Title: WW domain binding protein 2 (WBP2) in Macaca fascicularis

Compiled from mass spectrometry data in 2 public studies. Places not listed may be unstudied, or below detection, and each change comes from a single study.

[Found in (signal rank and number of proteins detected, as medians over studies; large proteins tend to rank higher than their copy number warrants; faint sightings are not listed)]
  spinal cord — #1500 of 5200 (1 study)
  cerebral cortex — #2500 of 5300 (1 study)

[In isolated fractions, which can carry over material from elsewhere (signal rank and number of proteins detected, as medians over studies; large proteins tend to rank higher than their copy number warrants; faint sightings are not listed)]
  cerebral cortex, synaptosomes — #890 of 7900 (1 study)